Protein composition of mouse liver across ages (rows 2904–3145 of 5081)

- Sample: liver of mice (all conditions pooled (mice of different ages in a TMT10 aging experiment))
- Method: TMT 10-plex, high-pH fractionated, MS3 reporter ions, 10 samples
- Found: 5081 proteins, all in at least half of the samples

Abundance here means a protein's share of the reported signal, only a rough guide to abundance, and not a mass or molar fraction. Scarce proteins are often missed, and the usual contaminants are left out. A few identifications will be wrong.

ATPase GET3 (Get3): 17 ppm; E3 ubiquitin-protein ligase RNF114 (Rnf114): 17 ppm; F-box only protein 6 (Fbxo6): 17 ppm; Sister chromatid cohesion protein PDS5 homolog A (Pds5a/Pds5b): 17 ppm; Arginyl-tRNA--protein transferase 1 (Ate1): 17 ppm; Large ribosomal subunit protein uL3m (Mrpl3): 16 ppm; Protein FAM227B (Fam227b): 16 ppm; Protein FAM3C (Fam3c): 16 ppm; Mitochondrial fission regulator 1-like (Mtfr1l): 16 ppm; Nuclear cap-binding protein subunit 1 (Ncbp1): 16 ppm; RNA-binding protein Musashi homolog 2 (Msi2): 16 ppm; Cytochrome c oxidase subunit 7A1, mitochondrial (Cox7a1): 16 ppm; RAC-beta serine/threonine-protein kinase (Akt2): 16 ppm; Tumor necrosis factor receptor type 1-associated DEATH domain protein (Tradd): 16 ppm; Acyl-coenzyme A thioesterase 8 (Acot8): 16 ppm; GRB10-interacting GYF protein 2 (Gigyf2): 16 ppm; Acylphosphatase-2 (Acyp2): 16 ppm; ER degradation-enhancing alpha-mannosidase-like protein 3 (Edem3): 16 ppm; Heat shock 70 kDa protein 14 (Hspa14): 16 ppm; FAD-dependent oxidoreductase domain-containing protein 1 (Foxred1): 16 ppm; Protein S100-A6 (S100a6): 16 ppm; Liprin-beta-1 (Ppfibp1): 16 ppm; Large proline-rich protein BAG6 (Bag6): 16 ppm.
Protein S100-A10 (S100a10): 16 ppm; Leukemia inhibitory factor receptor (Lifr): 16 ppm; Protein Red (Ik): 16 ppm; Protein MON2 homolog (Mon2): 16 ppm; Proteasome subunit beta type-9 (Psmb9): 16 ppm; 28S rRNA (cytosine-C(5))-methyltransferase (Nop2): 16 ppm; Interferon-inducible double-stranded RNA-dependent protein kinase activator A (Prkra): 16 ppm; Golgin subfamily A member 7 (Golga7): 16 ppm; Mitogen-activated protein kinase 8 (Mapk8/Mapk9): 16 ppm; X-ray repair cross-complementing protein 5 (Xrcc5): 16 ppm; Vesicle transport through interaction with t-SNAREs homolog 1B (Vti1b): 16 ppm; Intracellular hyaluronan-binding protein 4 (Habp4): 16 ppm; Poly(A) RNA polymerase, mitochondrial (Mtpap): 16 ppm; Interferon-induced, double-stranded RNA-activated protein kinase (Eif2ak2): 16 ppm; Calcium-binding protein 39-like (Cab39l): 16 ppm; Leukocyte surface antigen CD47 (Cd47): 16 ppm; Large ribosomal subunit protein mL50 (Mrpl50): 16 ppm; Transport and Golgi organization 2 homolog (Tango2): 16 ppm; Protein O-mannosyl-transferase TMTC3 (Tmtc3): 16 ppm; Beta-hexosaminidase subunit alpha (Hexa): 16 ppm; Cadherin-5 (Cdh5): 16 ppm; Rho guanine nucleotide exchange factor 1 (Arhgef1): 16 ppm; D-aminoacyl-tRNA deacylase 1 (Dtd1): 16 ppm.
Putative phospholipase B-like 2 (Plbd2): 16 ppm; Large ribosomal subunit protein mL41 (Mrpl41): 16 ppm; Stabilin-1 (Stab1): 16 ppm; Elongator complex protein 2 (Elp2): 16 ppm; Oxysterol-binding protein-related protein 9 (Osbpl9): 16 ppm; Torsin-1B (Tor1b): 16 ppm; Guanylate cyclase soluble subunit beta-1 (Gucy1b1): 16 ppm; Synaptosomal-associated protein 29 (Snap29): 16 ppm; DNA-directed RNA polymerase II subunit RPB1 (Polr2a): 16 ppm; COX assembly mitochondrial protein homolog (Cmc1): 16 ppm; Presenilin-associated rhomboid-like protein, mitochondrial (Parl): 16 ppm; Inhibitor of nuclear factor kappa-B kinase subunit beta (Ikbkb/Chuk): 16 ppm; DENN domain-containing protein 10 (Dennd10): 16 ppm; Glycogen phosphorylase, muscle form (Pygm/Pygb): 16 ppm; Ubiquitin carboxyl-terminal hydrolase MINDY-1 (Mindy1): 16 ppm; ER membrane protein complex subunit 4 (Emc4): 16 ppm; Peroxisomal leader peptide-processing protease (Tysnd1): 16 ppm; Phospholipase ABHD3 (Abhd3): 16 ppm; tRNA (guanine(6)-N(2))-methyltransferase THUMP3 (Thumpd3): 16 ppm; FMR1-interacting protein NUFIP2 (Nufip2): 16 ppm; Gamma-aminobutyric acid receptor-associated protein-like 2 (Gabarapl2/Gabarapl1/Gabarap): 16 ppm; Sorting nexin-4 (Snx4): 16 ppm; Extracellular superoxide dismutase [Cu-Zn] (Sod3): 16 ppm.
Arf-GAP with Rho-GAP domain, ANK repeat and PH domain-containing protein 1 (Arap1): 15 ppm; Cysteine protease ATG4B (Atg4b): 15 ppm; RUN and FYVE domain-containing protein 1 (Rufy1): 15 ppm; Charged multivesicular body protein 3 (Chmp3): 15 ppm; Kinesin-like protein KIF3B (Kif3b): 15 ppm; Peptidyl-prolyl cis-trans isomerase H (Ppih): 15 ppm; Ubiquitin conjugation factor E4 A (Ube4a): 15 ppm; Pentatricopeptide repeat-containing protein 2, mitochondrial (Ptcd2): 15 ppm; Vacuolar protein sorting-associated protein 26C (Vps26c): 15 ppm; Myelin expression factor 2 (Myef2): 15 ppm; Hippocalcin-like protein 1 (Hpcal1): 15 ppm; Ganglioside-induced differentiation-associated protein 2 (Gdap2): 15 ppm; DnaJ homolog subfamily B member 2 (Dnajb2): 15 ppm; Adaptin ear-binding coat-associated protein 1 (Necap1): 15 ppm; Ephexin-1 (Ngef): 15 ppm; Antiviral innate immune response effector IFIT1 (Ifit1): 15 ppm; Vacuolar protein sorting-associated protein 37A (Vps37a): 15 ppm; Apolipoprotein A-V (Apoa5): 15 ppm; Pleckstrin homology-like domain family A member 1 (Phlda1): 15 ppm; Serine protease inhibitor A3N (Serpina3n): 15 ppm; Dual specificity protein phosphatase 23 (Dusp23): 15 ppm; Diacylglycerol O-acyltransferase 1 (Dgat1): 15 ppm; Replication protein A 70 kDa DNA-binding subunit (Rpa1): 15 ppm.
Transcription factor p65 (Rela): 15 ppm; Heat shock protein beta-1 (Hspb1): 15 ppm; General transcription factor 3C polypeptide 4 (Gtf3c4): 15 ppm; Nucleolar transcription factor 1 (Ubtf): 15 ppm; WD repeat-containing protein 26 (Wdr26): 15 ppm; Transcription elongation factor, mitochondrial (Tefm): 15 ppm; E3 ubiquitin-protein ligase UBR2 (Ubr2): 15 ppm; Protein HEXIM1 (Hexim1): 15 ppm; AP-3 complex subunit sigma-1 (Ap3s1): 15 ppm; Small ribosomal subunit protein mS34 (Mrps34): 15 ppm; Rho guanine nucleotide exchange factor 10-like protein (Arhgef10l): 15 ppm; ER membrane protein complex subunit 5 (Mmgt1): 15 ppm; Ceramide transfer protein (Cert1): 15 ppm; Rho guanine nucleotide exchange factor 7 (Arhgef7/Arhgef6): 15 ppm; Ras-related protein Rab-24 (Rab24): 15 ppm; Tensin-2 (Tns2/Tns3): 15 ppm; NAD(P)H dehydrogenase [quinone] 1 (Nqo1): 15 ppm; Probable ATP-dependent RNA helicase DDX56 (Ddx56): 15 ppm; Phospholipid-transporting ATPase ABCA1 (Abca1): 15 ppm; Cytoglobin (Cygb): 15 ppm; Receptor-type tyrosine-protein phosphatase C (Ptprc): 15 ppm; Small ribosomal subunit protein bS16m (Mrps16): 15 ppm; Optic atrophy 3 protein homolog (Opa3): 15 ppm.
RNA cytidine acetyltransferase (Nat10): 15 ppm; Endoplasmic reticulum metallopeptidase 1 (Ermp1): 15 ppm; Survival of motor neuron-related-splicing factor 30 (Smndc1): 15 ppm; Copper homeostasis protein cutC homolog (Cutc): 15 ppm; UBX domain-containing protein 8 (Ubxn8): 15 ppm; Prostamide/prostaglandin F synthase (Prxl2b): 15 ppm; Solute carrier family 22 member 27 (Slc22a27): 15 ppm; Neprilysin (Mme): 15 ppm; NF-kappa-B essential modulator (Ikbkg): 15 ppm; RNA-binding protein 12 (Rbm12): 15 ppm; BRCA1-associated protein (Brap): 15 ppm; Solute carrier family 12 member 7 (Slc12a7): 15 ppm; Cytosolic iron-sulfur assembly component 2B (Ciao2b): 15 ppm; Pigment epithelium-derived factor (Serpinf1): 15 ppm; Evolutionarily conserved signaling intermediate in Toll pathway, mitochondrial (Ecsit): 15 ppm; Glycophorin-C (Gypc): 15 ppm; Sodium/potassium-transporting ATPase subunit beta-3 (Atp1b3): 15 ppm; Integrin beta-2 (Itgb2): 15 ppm; CBP80/20-dependent translation initiation factor (Ctif): 14 ppm; Nondiscriminating glutamyl-tRNA synthetase EARS2, mitochondrial (Ears2): 14 ppm; ADP-dependent glucokinase (Adpgk): 14 ppm; Afamin (Afm): 14 ppm; Protein arginine N-methyltransferase 8 (Prmt8/Prmt1): 14 ppm.
BCAS3 microtubule associated cell migration factor (Bcas3): 14 ppm; OCIA domain-containing protein 2 (Ociad2): 14 ppm; Protein CutA (Cuta): 14 ppm; Ras-related protein Rab-12 (Rab12): 14 ppm; Ferroptosis suppressor protein 1 (Aifm2): 14 ppm; ATP-dependent RNA helicase DHX58 (Dhx58): 14 ppm; Small acidic protein (Smap): 14 ppm; Rab proteins geranylgeranyltransferase component A 1 (Chm): 14 ppm; Phospholipid transfer protein C2CD2L (C2cd2l): 14 ppm; Beta-1,4 N-acetylgalactosaminyltransferase 1 (B4galnt1): 14 ppm; Coiled-coil domain-containing protein 43 (Ccdc43): 14 ppm; ERO1-like protein alpha (Ero1a/Ero1b): 14 ppm; Calcium uptake protein 2, mitochondrial (Micu2): 14 ppm; C-type lectin domain family 4 member G (Clec4g): 14 ppm; Tetraspanin-9 (Tspan9): 14 ppm; 1-phosphatidylinositol 4,5-bisphosphate phosphodiesterase beta-3 (Plcb3): 14 ppm; ATP synthase mitochondrial F1 complex assembly factor 2 (Atpaf2): 14 ppm; AP2-associated protein kinase 1 (Aak1): 14 ppm; TBC1 domain family member 24 (Tbc1d24): 14 ppm; Protein PML (Pml): 14 ppm; FH1/FH2 domain-containing protein 1 (Fhod1): 14 ppm; Mitochondrial import receptor subunit TOM22 homolog (Tomm22): 14 ppm; Serine/threonine-protein kinase WNK1 (Wnk1): 14 ppm.
Coxsackievirus and adenovirus receptor homolog (Cxadr): 14 ppm; Interferon-activable protein 211 (Ifi211/Ifi204): 14 ppm; Transmembrane protein 120A (Tmem120a): 14 ppm; Nuclear pore complex protein Nup214 (Nup214): 14 ppm; Rap guanine nucleotide exchange factor 4 (Rapgef4): 14 ppm; RAC-alpha serine/threonine-protein kinase (Akt1/Akt2): 14 ppm; Tetratricopeptide repeat protein 12 (Ttc12): 14 ppm; Endoplasmic reticulum-Golgi intermediate compartment protein 2 (Ergic2): 14 ppm; Angiopoietin-related protein 3 (Angptl3): 14 ppm; EKC/KEOPS complex subunit Tp53rkb (Tp53rkb): 14 ppm; Mitochondrial protein C2orf69 homolog (Q9D9H8): 14 ppm; Plasma membrane calcium-transporting ATPase 1 (Atp2b1): 14 ppm; TRIO and F-actin-binding protein (Triobp): 14 ppm; Cysteine-rich protein 1 (Crip1): 14 ppm; Interferon-induced transmembrane protein 2 (Ifitm2/Ifitm3): 14 ppm; Ig gamma-3 chain C region (P03987): 14 ppm; RalBP1-associated Eps domain-containing protein 1 (Reps1): 14 ppm; COMM domain-containing protein 5 (Commd5): 14 ppm; Prospero homeobox protein 1 (Prox1): 14 ppm; N-acylneuraminate-9-phosphatase (Nanp): 14 ppm; HEAT repeat-containing protein 3 (Heatr3): 14 ppm; Fatty acid desaturase 6 (Fads6): 14 ppm; ABC-type organic anion transporter ABCA8B (Abca8b): 14 ppm.
Ubiquitin carboxyl-terminal hydrolase 39 (Usp39): 14 ppm; E3 ubiquitin-protein ligase RBX1 (Rbx1): 14 ppm; Glucose-induced degradation protein 8 homolog (Gid8): 14 ppm; Oxysterol-binding protein-related protein 8 (Osbpl8): 14 ppm; Importin-4 (Ipo4): 14 ppm; LLGL scribble cell polarity complex component 2 (Llgl2): 14 ppm; E3 ubiquitin-protein ligase synoviolin (Syvn1): 14 ppm; Mitochondrial intermediate peptidase (Mipep): 14 ppm; Engulfment and cell motility protein 2 (Elmo2): 14 ppm; C-reactive protein (Crp): 14 ppm; Excitatory amino acid transporter 2 (Slc1a2): 14 ppm; Torsin-2A (Tor2a): 14 ppm; HEAT repeat-containing protein 5B (Heatr5b): 14 ppm; Complex I assembly factor TIMMDC1, mitochondrial (Timmdc1): 14 ppm; Ubiquilin-4 (Ubqln4/Ubqln1/Ubqln2): 14 ppm; KH domain-containing, RNA-binding, signal transduction-associated protein 1 (Khdrbs1): 14 ppm; Nuclear pore complex protein Nup133 (Nup133): 14 ppm; Protein-tyrosine kinase 2-beta (Ptk2b): 14 ppm; Transcriptional coactivator YAP1 (Yap1): 14 ppm; Ras-related protein Rab-8A (Rab8a): 14 ppm; Syndecan-4 (Sdc4): 14 ppm; Alpha-mannosidase 2C1 (Man2c1): 14 ppm; Complement C1s-1 subcomponent (C1s1): 14 ppm.
Protein jagunal homolog 1 (Jagn1): 14 ppm; Fructose-2,6-bisphosphatase TIGAR (Tigar): 13 ppm; Nicotinamide/nicotinic acid mononucleotide adenylyltransferase 3 (Nmnat3): 13 ppm; Ankyrin repeat domain-containing protein 17 (Ankrd17): 13 ppm; Syntaxin-4 (Stx4): 13 ppm; COP9 signalosome complex subunit 8 (Cops8): 13 ppm; Bone marrow stromal antigen 2 (Bst2): 13 ppm; Serine/threonine-protein kinase SIK3 (Sik3): 13 ppm; Surfeit locus protein 6 (Surf6): 13 ppm; GDP-Man:Man(3)GlcNAc(2)-PP-Dol alpha-1,2-mannosyltransferase (Alg11): 13 ppm; Histone deacetylase 1 (Hdac1/Hdac2): 13 ppm; Small nuclear ribonucleoprotein E (Snrpe): 13 ppm; Polyglutamine-binding protein 1 (Pqbp1): 13 ppm; Nuclear pore complex protein Nup155 (Nup155): 13 ppm; Ecotropic viral integration site 5 protein (Evi5): 13 ppm; Microtubule-associated protein RP/EB family member 2 (Mapre2): 13 ppm; Coiled-coil domain-containing protein 6 (Ccdc6): 13 ppm; B-cell receptor-associated protein 29 (Bcap29): 13 ppm; Valine--tRNA ligase, mitochondrial (Vars2): 13 ppm; N(4)-(beta-N-acetylglucosaminyl)-L-asparaginase (Aga): 13 ppm; Thioredoxin domain-containing protein 9 (Txndc9): 13 ppm; Transmembrane protein 43 (Tmem43): 13 ppm; Electron transfer flavoprotein regulatory factor 1 (Etfrf1): 13 ppm.
Vacuolar protein sorting-associated protein 16 homolog (Vps16): 13 ppm; Transmembrane and coiled-coil domains protein 1 (Tmcc1): 13 ppm; Vacuolar protein sorting-associated protein VTA1 homolog (Vta1): 13 ppm; Protein YIPF3 (Yipf3): 13 ppm; KH domain-containing RNA-binding protein QKI (Qki): 13 ppm; Protein LSM14 homolog A (Lsm14a): 13 ppm; Cytochrome P450 2B9 (Cyp2b9): 13 ppm; Protein lin-7 homolog C (Lin7c): 13 ppm; Vacuolar fusion protein CCZ1 homolog (Ccz1): 13 ppm; Protein DOP1B (Dop1b): 13 ppm; Cohesin subunit SA-2 (Stag2): 13 ppm; Serine/threonine-protein kinase 4 (Stk4): 13 ppm.